## UGT89C1 – Flavonol 7-O-rhamnosyltransferase in Arabidopsis thaliana [Q9LNE6]

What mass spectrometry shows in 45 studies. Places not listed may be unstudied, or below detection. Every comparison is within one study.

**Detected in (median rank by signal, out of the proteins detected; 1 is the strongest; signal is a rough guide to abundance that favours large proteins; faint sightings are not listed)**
seed  #710 of 4400 (2 studies, 700 to 720)
root  #1100 of 6600 (5 studies, 970 to 2600)
dry seed  #770 of 2800 (1 study)
leaf epidermis  #970 of 3700 (1 study)
leaf epidermis (Arabidopsis thaliana with Fusarium graminearum)  #1200 of 3600 (1 study)
rosette  #1000 of 2500 (5 studies, 440 to 1800)
seedling  #1300 of 4200 (16 studies, middle half 1100 to 1800)
leaf  #1300 of 2800 (5 studies, 640 to 1800)
whole plant  #1800 of 4600 (5 studies, 1200 to 3200)
seedling (Arabidopsis thaliana with Actinacidiphila bryophytorum)  #1300 of 2400 (1 study)
shoot  #1900 of 4400 (5 studies, 1200 to 3400)
seedling (Arabidopsis thaliana with Actinacidiphila cocklensis)  #1400 of 2400 (1 study)

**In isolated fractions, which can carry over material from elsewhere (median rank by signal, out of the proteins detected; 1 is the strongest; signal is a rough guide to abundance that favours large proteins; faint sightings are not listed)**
hypocotyl, cytosol  #430 of 2900 (1 study)
cotyledon, soluble fraction  #510 of 1800 (1 study)
seed, monosomes  #1200 of 6300 (1 study)
seed, polysomes  #1400 of 5300 (1 study)

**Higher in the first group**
leaves of 28-day-old Arabidopsis thaliana plants | pNHP2 line vs wild type | 1.7× (n=3)
leaves of 5-week-old Arabidopsis thaliana Col-0 plants | 8 h high light vs normal light | 2.4× (n=4)
roots of 14-day-old Arabidopsis thaliana seedlings grown on MS Gelzan plates | proUBQ10::sfGFP-MfnG (OMY-producing) vs wild type | 2.1× (n=3)
apoplastic cell wall-associated proteins extracted with CaCl2 from rosettes of Arabidopsis thaliana accession N14 | cold acclimation vs non-acclimated | 2.5× (n=4)
seeds of Arabidopsis thaliana accession Cvi-0 vs seeds of Arabidopsis thaliana accession Col-0 | Cvi-0 vs Col-0, imbibed seeds, monosomal fraction | 2.4× (n=3)
shoots of 14-day-old Arabidopsis thaliana seedlings grown on MS Gelzan plates | proUBQ10::sfGFP-MfnG (OMY-producing) vs wild type | 2.7× (n=3)
Arabidopsis thaliana cell suspension cultures | light-grown vs dark-grown | 2.4× (n=4)
Arabidopsis thaliana Col-0 plants | nitrogen starvation vs control with nitrogen | 1.9× (n=4)
Arabidopsis thaliana plants | nitrogen starvation vs control with nitrogen, in atg5 knockout | 1.6× (n=4)
Arabidopsis thaliana plants | nitrogen starvation vs control with nitrogen, in atg7 knockout | 2.2× (n=4)
Arabidopsis thaliana plants | nitrogen starvation vs control with nitrogen, in atg8 nine-gene mutant | 2.1× (n=4)

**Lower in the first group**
seeds of Arabidopsis thaliana accession Col-0 | imbibed (48 h) vs after-ripened seeds, monosomal fraction | 2.9× (n=3)